# Anaerobutyricum hallii DSM 3353 cell proteome on wheat straw fibre compared with fructose

Anaerobutyricum hallii is a butyrate-producing gut bacterium that cannot break down plant fibre polymers itself. Single-strain cultures were grown anaerobically in YCFA medium supplemented with either wheat straw fibre or fructose. Whole-cell protein from the pellets was compared by label-free mass spectrometry.

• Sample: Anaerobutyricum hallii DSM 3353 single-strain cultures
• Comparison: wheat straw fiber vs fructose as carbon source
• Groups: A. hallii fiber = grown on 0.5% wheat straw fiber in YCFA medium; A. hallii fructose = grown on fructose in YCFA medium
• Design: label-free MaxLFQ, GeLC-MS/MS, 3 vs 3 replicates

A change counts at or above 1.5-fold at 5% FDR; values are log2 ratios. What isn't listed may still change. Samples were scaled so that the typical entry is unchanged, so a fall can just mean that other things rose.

Of 403 proteins tested, 46 were higher and 49 lower in “A. hallii fiber” than in “A. hallii fructose”.

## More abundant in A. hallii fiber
id	name	log2 fold change
WP_005349917.1	sodium ion-translocating decarboxylase subunit beta	+2.5
WP_021907266.1	mechanosensitive ion channel	+2.0
WP_021907531.1	S-ribosylhomocysteine lyase	+2.0
WP_005344640.1	30S ribosomal protein S9	+1.8
WP_096239995.1	HAD family hydrolase	+1.7
WP_021906775.1	citrate/2-methylcitrate synthase	+1.7
WP_096240949.1	hypothetical protein	+1.6
WP_096239069.1	1-phosphofructokinase	+1.6
WP_096240263.1	D-alanyl-D-alanine carboxypeptidase	+1.5
WP_096241572.1	ABC transporter ATP-binding protein	+1.5
WP_096240161.1	cardiolipin synthase	+1.4
WP_055297959.1	PH domain-containing protein	+1.4
WP_021908208.1	4Fe-4S dicluster domain-containing protein	+1.3
WP_096239879.1	HD domain-containing protein	+1.3
WP_096239413.1	DUF4366 domain-containing protein	+1.3
WP_096239729.1	2-hydroxyacyl-CoA dehydratase	+1.2
WP_096238895.1	helix-turn-helix domain-containing protein	+1.2
WP_096239389.1	type I glutamate--ammonia ligase	+1.2
WP_096240715.1	oxaloacetate decarboxylase subunit alpha	+1.1
WP_096239112.1	branched-chain amino acid aminotransferase	+1.1
WP_096239031.1	glutamate synthase subunit beta	+1.1
WP_096239873.1	glutamine synthetase type III	+1.1
WP_096240934.1	transglycosylase	+1.1
WP_096239677.1	transporter substrate-binding domain-containing protein	+1.0
WP_096240718.1	carboxyl transferase	+1.0
WP_096240271.1	phosphoribosylformylglycinamidine synthase	+1.0
WP_096241381.1	penicillin-binding protein	+1.0
WP_096239332.1	aminotransferase	+1.0
WP_096239461.1	zinc metallopeptidase	+0.9
WP_096240967.1	ATP-dependent metallopeptidase FtsH/Yme1/Tma family protein	+0.8
WP_096240863.1	biosynthetic-type acetolactate synthase large subunit	+0.7

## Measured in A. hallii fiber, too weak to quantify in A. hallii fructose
id	protein	replicates detected
WP_096240285.1	sigma-70 family RNA polymerase sigma factor	3/3
WP_123864865.1	hypothetical protein	3/3
WP_096240283.1	hypothetical protein	3/3
WP_096239892.1	alpha/beta hydrolase	3/3
WP_096241325.1	L-lactate dehydrogenase	3/3
WP_096241091.1	PDZ domain-containing protein	3/3
WP_096241605.1	N-acetylmannosamine-6-phosphate 2-epimerase	3/3
WP_096238941.1	pyrroline-5-carboxylate reductase	3/3
WP_096240915.1	HAMP domain-containing histidine kinase	3/3
WP_096239878.1	LTA synthase family protein	3/3
WP_096239830.1	ferrous iron transport protein B	3/3
WP_096239322.1	FtsW/RodA/SpoVE family cell cycle protein	3/3
WP_096241372.1	ammonium transporter	3/3
WP_096241228.1	heavy metal translocating P-type ATPase	3/3
WP_096241596.1	DNA translocase FtsK	3/3

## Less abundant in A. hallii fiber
gene or accession	protein	log2 fold change
WP_096239530.1	PTS mannose transporter subunit IIAB	-4.4
WP_096239564.1	elongation factor G	-4.1
WP_096239402.1	acetate kinase	-3.2
WP_096239004.1	glycerol kinase GlpK	-3.0
WP_096241102.1	FAD-dependent oxidoreductase	-2.9
WP_096241300.1	diol dehydratase reactivase subunit alpha	-2.7
WP_096239531.1	PTS mannose/fructose/sorbose transporter family subunit IID	-2.7
WP_096241302.1	propanediol/glycerol family dehydratase medium subunit	-2.3
WP_096241299.1	BMC domain-containing protein	-2.3
WP_096240864.1	hydratase	-2.2
WP_021907073.1	NADH dehydrogenase	-2.2
WP_021908331.1	F0F1 ATP synthase subunit beta	-2.2
WP_096241303.1	propanediol/glycerol family dehydratase large subunit	-2.1
WP_096238979.1	hydroxymethylbilane synthase	-2.1
WP_096238934.1	cytidylate kinase-like family protein	-2.0
WP_096241301.1	diol dehydratase small subunit	-1.9
WP_096240874.1	RNA-binding transcriptional accessory protein	-1.9
WP_096240447.1	amino acid ABC transporter permease	-1.9
WP_096239601.1	dihydroxyacetone kinase subunit DhaK	-1.8
WP_096238937.1	hypothetical protein	-1.7
WP_096239080.1	proline--tRNA ligase	-1.6
WP_096241314.1	Ig-like domain-containing protein	-1.6
WP_096239570.1	thioether cross-link-forming SCIFF peptide maturase	-1.6
WP_096241122.1	NAD(P)/FAD-dependent oxidoreductase	-1.5
WP_005349454.1	glucose-1-phosphate adenylyltransferase	-1.5
WP_096239721.1	alanine:cation symporter family protein	-1.5
WP_096239064.1	hypothetical protein	-1.4
WP_096239455.1	4Fe-4S binding protein	-1.4
WP_096239865.1	dihydropteroate synthase	-1.3
WP_021907074.1	BMC domain-containing protein	-1.2
WP_096239890.1	electron transport complex subunit RsxC	-1.2
WP_096239412.1	DNA helicase PcrA	-1.2
WP_096241090.1	50S ribosomal protein L10	-1.2
WP_096241254.1	formate C-acetyltransferase	-1.1
WP_096239578.1	phenylacetate--CoA ligase	-1.1
WP_096241644.1	tRNA (N6-isopentenyl adenosine(37)-C2)-methylthiotransferase MiaB	-1.1
WP_096241289.1	DEAD/DEAH box helicase	-1.1
WP_096241365.1	leucyl aminopeptidase	-1.1
WP_096241377.1	glucose-1-phosphate adenylyltransferase subunit GlgD	-1.1
WP_096239454.1	NADH-quinone oxidoreductase subunit NuoF	-1.0
WP_096239021.1	phenylalanine--tRNA ligase subunit beta	-0.9
WP_096241283.1	phosphate acetyltransferase	-0.8

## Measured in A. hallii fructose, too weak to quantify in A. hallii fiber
id	protein	replicates detected
WP_096239088.1	ABC transporter substrate-binding protein	3/3
WP_096239089.1	ABC transporter ATP-binding protein	3/3
WP_096239525.1	nickel-dependent lactate racemase	3/3
WP_096240854.1	galactokinase	3/3
WP_096240853.1	UDP-glucose--hexose-1-phosphate uridylyltransferase	3/3
WP_096241173.1	sugar ABC transporter ATP-binding protein	3/3
WP_096238971.1	glycogen/starch/alpha-glucan family phosphorylase	3/3

With fructose, the mannose-family PTS sugar transporter subunits, glycogen synthesis enzymes, galactose (Leloir) pathway enzymes and the propanediol/glycerol dehydratase cluster with its reactivase are higher. With wheat straw fibre, nitrogen assimilation enzymes rise, including glutamine synthetases, glutamate synthase and an ammonium transporter, together with sodium-pumping oxaloacetate decarboxylase subunits. Because this species cannot degrade fibre, the fibre cultures probably reflect growth on the base medium rather than use of the fibre.